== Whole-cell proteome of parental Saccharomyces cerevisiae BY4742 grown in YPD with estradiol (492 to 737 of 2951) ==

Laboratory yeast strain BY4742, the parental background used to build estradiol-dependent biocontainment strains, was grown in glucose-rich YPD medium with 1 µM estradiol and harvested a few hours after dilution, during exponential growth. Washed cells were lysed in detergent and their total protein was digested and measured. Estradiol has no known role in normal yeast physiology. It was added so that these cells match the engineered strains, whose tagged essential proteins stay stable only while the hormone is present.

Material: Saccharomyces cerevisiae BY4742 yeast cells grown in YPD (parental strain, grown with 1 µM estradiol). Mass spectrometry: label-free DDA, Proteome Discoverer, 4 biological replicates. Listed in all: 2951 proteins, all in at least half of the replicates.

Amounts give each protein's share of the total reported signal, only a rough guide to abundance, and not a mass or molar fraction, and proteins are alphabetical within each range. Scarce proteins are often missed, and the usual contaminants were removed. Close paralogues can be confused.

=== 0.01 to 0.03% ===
  AAH1 – Adenine deaminase [P53909]
  AAP1 – Alanine/arginine aminopeptidase [P37898]
  AHA1 – Hsp90 co-chaperone AHA1 [Q12449]
  AIM9 – Altered inheritance of mitochondria protein 9, mitochondrial [P40053]
  AIP1 – Actin-interacting protein 1 [P46680]
  ALD5 – Aldehyde dehydrogenase 5, mitochondrial [P40047]
  ALE1 – Lysophospholipid acyltransferase [Q08548]
  ALO1 – D-arabinono-1,4-lactone oxidase [P54783]
  APE1 – Vacuolar aminopeptidase 1 [P14904]
  APT1 – Adenine phosphoribosyltransferase 1 [P49435]
  ARH1 – Probable NADPH:adrenodoxin oxidoreductase, mitochondrial [P48360]
  ARO7 – Chorismate mutase [P32178]
  ARO9 – Aromatic amino acid aminotransferase 2 [P38840]
  ARP2 – Actin-related protein 2 [P32381]
  ARP3 – Actin-related protein 3 [P47117]
  ASP1 – L-asparaginase 1 [P38986]
  ATP4 – ATP synthase subunit 4, mitochondrial [P05626]
  BBC1 – Myosin tail region-interacting protein MTI1 [P47068]
  BCY1 – cAMP-dependent protein kinase regulatory subunit [P07278]
  CCS1 – Superoxide dismutase 1 copper chaperone [P40202]
  CDC10 – Cell division control protein 10 [P25342]
  CDC12 – Cell division control protein 12 [P32468]
  CDC3 – Cell division control protein 3 [P32457]
  CHA1 – Catabolic L-serine/threonine dehydratase [P25379]
  CIC1 – Proteasome-interacting protein CIC1 [P38779]
  CIT1 – Citrate synthase, mitochondrial [P00890]
  CRM1 – Exportin-1 [P30822]
  CRN1 – Coronin-like protein [Q06440]
  DBP3 – ATP-dependent RNA helicase DBP3 [P20447]
  DIM1 – Dimethyladenosine transferase [P41819]
  DRS1 – ATP-dependent RNA helicase DRS1 [P32892]
  ECM1 – Shuttling pre-60S factor ECM1 [P39715]
  EMG1 – Ribosomal RNA small subunit methyltransferase NEP1 [Q06287]
  EMI2 – Putative glucokinase-2 [Q04409]
  ERB1 – Ribosome biogenesis protein ERB1 [Q04660]
  ERG9 – Squalene synthase ERG9 [P29704]
  ERV25 – Endoplasmic reticulum vesicle protein 25 [P54837]
  ETR1 – Enoyl-[acyl-carrier-protein] reductase, mitochondrial [P38071]
  FRA1 – Putative Xaa-Pro aminopeptidase FRA1 [Q07825]
  FUM1 – Fumarate hydratase, mitochondrial [P08417]
  GAR1 – H/ACA ribonucleoprotein complex subunit GAR1 [P28007]
  GAS5 – 1,3-beta-glucanosyltransferase GAS5 [Q08193]
  GCD6 – Translation initiation factor eIF2B subunit epsilon [P32501]
  GCS1 – ADP-ribosylation factor GTPase-activating protein GCS1 [P35197]
  GCV2 – Glycine dehydrogenase (decarboxylating), mitochondrial [P49095]
  GDH2 – NAD-specific glutamate dehydrogenase [P33327]
  GDI1 – Rab GDP-dissociation inhibitor [P39958]
  GGC1 – Mitochondrial GTP/GDP carrier protein 1 [P38988]
  GLC7 – Serine/threonine-protein phosphatase PP1-2 [P32598]
  GLO3 – ADP-ribosylation factor GTPase-activating protein GLO3 [P38682]
  GNA1 – Glucosamine 6-phosphate N-acetyltransferase [P43577]
  GPD2 – Glycerol-3-phosphate dehydrogenase [NAD(+)] 2, mitochondrial [P41911]
  GPH1 – Glycogen phosphorylase [P06738]
  GPX2 – Glutathione peroxidase-like peroxiredoxin 2 [P38143]
  GRE3 – NADPH-dependent aldose reductase GRE3 [P38715]
  GRX2 – Glutaredoxin-2 [P17695]
  GSF2 – Glucose-signaling factor 2 [Q04697]
  GSH2 – Glutathione synthetase GSH2 [Q08220]
  HBS1 – Elongation factor 1 alpha-like protein [P32769]
  HEM15 – Ferrochelatase, mitochondrial [P16622]
  HEM2 – Delta-aminolevulinic acid dehydratase [P05373]
  HOM3 – Aspartokinase [P10869]
  HSP12 – 12 kDa heat shock protein [P22943]
  HXT3 – Low-affinity glucose transporter HXT3 [P32466]
  HXT7 – High-affinity hexose transporter HXT7 [P39004]
  IDI1 – Isopentenyl-diphosphate delta-isomerase [P15496]
  KGD1 – 2-oxoglutarate dehydrogenase, mitochondrial [P20967]
  KRE33 – RNA cytidine acetyltransferase [P53914]
  KRR1 – KRR1 small subunit processome component [P25586]
  LAP3 – Cysteine proteinase 1, mitochondrial [Q01532]
  LEA1 – U2 small nuclear ribonucleoprotein A' [Q08963]
  LIA1 – Deoxyhypusine hydroxylase [P47120]
  LSC1 – Succinate--CoA ligase [ADP-forming] subunit alpha, mitochondrial [P53598]
  LSG1 – Large subunit GTPase 1 [P53145]
  MAK21 – Ribosome biogenesis protein MAK21 [Q12176]
  MAK5 – ATP-dependent RNA helicase MAK5 [P38112]
  MCK1 – Protein kinase MCK1 [P21965]
  MDH3 – Malate dehydrogenase, peroxisomal [P32419]
  MET5 – Sulfite reductase [NADPH] subunit beta [P47169]
  MRH1 – Protein MRH1 [Q12117]
  MRP8 – Uncharacterized protein MRP8 [P35719]
  MRT4 – Ribosome assembly factor MRT4 [P33201]
  MTD1 – Methylenetetrahydrofolate dehydrogenase [NAD(+)] [Q02046]
  MTR4 – ATP-dependent RNA helicase DOB1 [P47047]
  MVD1 – Diphosphomevalonate decarboxylase [P32377]
  MYO2 – Myosin-2 [P19524]
  MYO5 – Myosin-5 [Q04439]
  NAB3 – Nuclear polyadenylated RNA-binding protein 3 [P38996]
  NAP1 – Nucleosome assembly protein [P25293]
  NDE1 – External NADH-ubiquinone oxidoreductase 1, mitochondrial [P40215]
  NHP2 – H/ACA ribonucleoprotein complex subunit NHP2 [P32495]
  NHP6A – Non-histone chromosomal protein 6A [P11632]
  NIP7 – 60S ribosome subunit biogenesis protein NIP7 [Q08962]
  NMA111 – Pro-apoptotic serine protease NMA111 [P53920]
  NMD3 – 60S ribosomal export protein NMD3 [P38861]
  NOG2 – Nucleolar GTP-binding protein 2 [P53742]
  NOP12 – Nucleolar protein 12 [Q08208]
  NOP7 – Pescadillo homolog [P53261]
  NPT1 – Nicotinate phosphoribosyltransferase [P39683]
  NTF2 – Nuclear transport factor 2 [P33331]
  NUG1 – Nuclear GTP-binding protein NUG1 [P40010]
  NUM1 – Nuclear migration protein NUM1 [Q00402]
  NUP2 – Nucleoporin NUP2 [P32499]
  OAC1 – Mitochondrial oxaloacetate transport protein [P32332]
  OLE1 – Acyl-CoA desaturase 1 [P21147]
  OSH2 – Oxysterol-binding protein homolog 2 [Q12451]
  OST1 – Dolichyl-diphosphooligosaccharide--protein glycosyltransferase subunit 1 [P41543]
  PCS60 – Oxalate--CoA ligase [P38137]
  PDR16 – Phosphatidylinositol transfer protein PDR16 [P53860]
  PEP1 – Vacuolar protein sorting/targeting protein VPS10 [P32319]
  PFY1 – Profilin [P07274]
  PGA3 – Plasma membrane-associated coenzyme Q6 reductase PGA3 [Q12746]
  PGM1 – Phosphoglucomutase 1 [P33401]
  PHO12 – Acid phosphatase PHO12 [P38693]
  PHO8 – Repressible alkaline phosphatase [P11491]
  PHO86 – Inorganic phosphate transporter PHO86 [P46956]
  PIM1 – Lon protease homolog, mitochondrial [P36775]
  PMT1 – Dolichyl-phosphate-mannose--protein mannosyltransferase 1 [P33775]
  PMT2 – Dolichyl-phosphate-mannose--protein mannosyltransferase 2 [P31382]
  PNC1 – Nicotinamidase [P53184]
  PNO1 – Pre-rRNA-processing protein PNO1 [Q99216]
  POL30 – Proliferating cell nuclear antigen [P15873]
  PRE5 – Proteasome subunit alpha type-6 [P40302]
  PRE6 – Proteasome subunit alpha type-4 [P40303]
  PRE7 – Proteasome subunit beta type-6 [P23724]
  PRE8 – Proteasome subunit alpha type-2 [P23639]
  PRE9 – Proteasome subunit alpha type-3 [P23638]
  PRO3 – Pyrroline-5-carboxylate reductase [P32263]
  PRS1 – Ribose-phosphate pyrophosphokinase 1 [P32895]
  PRS5 – Ribose-phosphate pyrophosphokinase 5 [Q12265]
  PTC2 – Protein phosphatase 2C homolog 2 [P39966]
  PUB1 – Nuclear and cytoplasmic polyadenylated RNA-binding protein PUB1 [P32588]
  PUF6 – Pumilio homology domain family member 6 [Q04373]
  PUT2 – Delta-1-pyrroline-5-carboxylate dehydrogenase, mitochondrial [P07275]
  PWP2 – Periodic tryptophan protein 2 [P25635]
  RAS2 – Ras-like protein 2 [P01120]
  RBG1 – Ribosome-interacting GTPase 1 [P39729]
  RBG2 – Ribosome-interacting GTPase 2 [P53295]
  RDL1 – Thiosulfate:glutathione sulfurtransferase [Q12305]
  REE1 – Regulation of enolase protein 1 [P40893]
  RFA1 – Replication factor A protein 1 [P22336]
  RHO1 – GTP-binding protein RHO1 [P06780]
  RIM1 – Single-stranded DNA-binding protein RIM1, mitochondrial [P32445]
  RKI1 – Ribose-5-phosphate isomerase [Q12189]
  RLP7 – Ribosome biogenesis protein RLP7 [P40693]
  RMT2 – Protein arginine N-methyltransferase 2 [Q03305]
  RPA49 – DNA-directed RNA polymerase I subunit RPA49 [Q01080]
  RPE1 – Ribulose-phosphate 3-epimerase [P46969]
  RPL33B – Large ribosomal subunit protein eL33B [P41056]
  RPL37A – Large ribosomal subunit protein eL37A [P49166]
  RPL37B – Large ribosomal subunit protein eL37B [P51402]
  RPN11 – Ubiquitin carboxyl-terminal hydrolase RPN11 [P43588]
  RPN3 – 26S proteasome regulatory subunit RPN3 [P40016]
  RPN5 – 26S proteasome regulatory subunit RPN5 [Q12250]
  RPN6 – 26S proteasome regulatory subunit RPN6 [Q12377]
  RPN8 – 26S proteasome regulatory subunit RPN8 [Q08723]
  RPN9 – 26S proteasome regulatory subunit RPN9 [Q04062]
  RPP2A – Large ribosomal subunit protein P2A [P05319]
  RPT2 – 26S proteasome regulatory subunit 4 homolog [P40327]
  RPT3 – 26S proteasome regulatory subunit 6B homolog [P33298]
  RPT4 – 26S proteasome subunit RPT4 [P53549]
  RPT5 – 26S proteasome regulatory subunit 6A [P33297]
  RPT6 – 26S proteasome regulatory subunit 8 homolog [Q01939]
  RRB1 – Ribosome assembly protein RRB1 [Q04225]
  RSA4 – Ribosome assembly protein 4 [P25382]
  RSC8 – Chromatin structure-remodeling complex protein RSC8 [P43609]
  RSP5 – E3 ubiquitin-protein ligase RSP5 [P39940]
  RVB1 – RuvB-like protein 1 [Q03940]
  RVB2 – RuvB-like protein 2 [Q12464]
  RVS161 – Reduced viability upon starvation protein 161 [P25343]
  RVS167 – Reduced viability upon starvation protein 167 [P39743]
  SAM4 – Homocysteine S-methyltransferase 2 [Q08985]
  SBA1 – Co-chaperone protein SBA1 [P28707]
  SCL1 – Proteasome subunit alpha type-1 [P21243]
  SCS2 – Vesicle-associated membrane protein-associated protein SCS2 [P40075]
  SEC18 – Vesicular-fusion protein SEC18 [P18759]
  SEC4 – Ras-related protein SEC4 [P07560]
  SEC62 – Translocation protein SEC62 [P21825]
  SEC63 – Protein translocation protein SEC63 [P14906]
  SEC7 – ADP-ribosylation factor guanine nucleotide-exchange factor SEC7 [P11075]
  SEG1 – Eisosome protein SEG1 [Q04279]
  SER33 – D-3-phosphoglycerate dehydrogenase 2 [P40510]
  SFA1 – S-(hydroxymethyl)glutathione dehydrogenase [P32771]
  SFB2 – SED5-binding protein 2 [P53953]
  SHB17 – Sedoheptulose 1,7-bisphosphatase [P36136]
  SLA2 – Protein SLA2 [P33338]
  SMT3 – Ubiquitin-like protein SMT3 [Q12306]
  SNQ2 – Protein SNQ2 [P32568]
  SOD2 – Superoxide dismutase [Mn], mitochondrial [P00447]
  SRO7 – Lethal(2) giant larvae protein homolog SRO7 [Q12038]
  SRO9 – RNA-binding protein SRO9 [P25567]
  SRP54 – Signal recognition particle subunit SRP54 [P20424]
  SRV2 – Adenylyl cyclase-associated protein [P17555]
  SSA4 – Heat shock protein SSA4 [P22202]
  SSD1 – Protein SSD1 [P24276]
  SSE2 – Heat shock protein homolog SSE2 [P32590]
  SSS1 – Protein transport protein SSS1 [P35179]
  STE24 – CAAX prenyl protease 1 [P47154]
  STH1 – Nuclear protein STH1/NPS1 [P32597]
  STT4 – Phosphatidylinositol 4-kinase STT4 [P37297]
  SUI1 – Eukaryotic translation initiation factor eIF-1 [P32911]
  SVL3 – Styryl dye vacuolar localization protein 3 [Q03088]
  TCB1 – Tricalbin-1 [Q12466]
  THR1 – Homoserine kinase [P17423]
  TIF11 – Eukaryotic translation initiation factor 1A [P38912]
  TIF35 – Eukaryotic translation initiation factor 3 subunit G [Q04067]
  TIF6 – Eukaryotic translation initiation factor 6 [Q12522]
  TOM40 – Mitochondrial import receptor subunit TOM40 [P23644]
  TPA1 – Prolyl 3,4-dihydroxylase TPA1 [P40032]
  TPS2 – Trehalose-phosphatase [P31688]
  TRM1 – tRNA (guanine(26)-N(2))-dimethyltransferase, mitochondrial [P15565]
  TSL1 – Trehalose synthase complex regulatory subunit TSL1 [P38427]
  TUP1 – General transcriptional corepressor TUP1 [P16649]
  URA5 – Orotate phosphoribosyltransferase 1 [P13298]
  URB1 – Nucleolar pre-ribosomal-associated protein 1 [P34241]
  UTP13 – U3 small nucleolar RNA-associated protein 13 [Q05946]
  UTP20 – U3 small nucleolar RNA-associated protein 20 [P35194]
  UTP22 – U3 small nucleolar RNA-associated protein 22 [P53254]
  UTP8 – U3 small nucleolar RNA-associated protein 8 [P53276]
  VIP1 – Inositol hexakisphosphate and diphosphoinositol-pentakisphosphate kinase [Q06685]
  VMA8 – V-type proton ATPase subunit D [P32610]
  VPS17 – Vacuolar protein sorting-associated protein 17 [P32913]
  WBP1 – Dolichyl-diphosphooligosaccharide--protein glycosyltransferase subunit WBP1 [P33767]
  YCP4 – Flavoprotein-like protein YCP4 [P25349]
  YDL124W – NADPH-dependent alpha-keto amide reductase [Q07551]
  YER156C – MYG1 protein YER156C [P40093]
  YGR054W – Eukaryotic translation initiation factor 2A [P53235]
  YIP3 – Prenylated Rab acceptor 1 [P53633]
  YLR179C – Uncharacterized protein YLR179C [Q06252]
  YMR315W – Uncharacterized protein YMR315W [Q04869]
  YNL208W – Uncharacterized protein YNL208W [P40159]
  YNR021W – UPF0674 endoplasmic reticulum membrane protein YNR021W [P53723]
  YOP1 – Protein YOP1 [Q12402]
  YPL225W – Protein PBDC1 homolog [Q08971]
  YPR1 – Aldehyde reductase YPR1 [Q12458]
  YPT31 – GTP-binding protein YPT31/YPT8 [P38555]
  YPT7 – Ypt/Rab-type GTPase YPT7 [P32939]
  YTM1 – Ribosome biogenesis protein YTM1 [Q12024]
  ZPR1 – Zinc finger chaperone ZPR1 [P53303]

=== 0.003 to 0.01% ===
  GGA2 – ADP-ribosylation factor-binding protein GGA2 [P38817]
  HRR25 – Casein kinase I homolog HRR25 [P29295]
  PRO1 – Glutamate 5-kinase [P32264]
  PUP2 – Proteasome subunit alpha type-5 [P32379]
  PYC1 – Pyruvate carboxylase 1 [P11154]
  RRP1 – Ribosomal RNA-processing protein 1 [P35178]
  SNU13 – 13 kDa ribonucleoprotein-associated protein [P39990]